**Francisella tularensis FTN_1276, Membrane fusion protein**

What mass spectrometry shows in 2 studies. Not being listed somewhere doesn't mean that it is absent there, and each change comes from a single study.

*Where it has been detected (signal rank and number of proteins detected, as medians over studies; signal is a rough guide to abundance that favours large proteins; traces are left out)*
* cultured cells  no. 490 of 1300 (1 study)

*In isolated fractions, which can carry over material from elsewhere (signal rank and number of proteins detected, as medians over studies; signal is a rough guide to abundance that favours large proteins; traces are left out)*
* cultured cells, membranes  no. 240 of 1100 (1 study)

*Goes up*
* membrane-enriched fraction of Francisella tularensis subsp. novicida U112 cultures; lpxL null mutant vs wild type, both at 21 °C: 1.5-fold (n=3)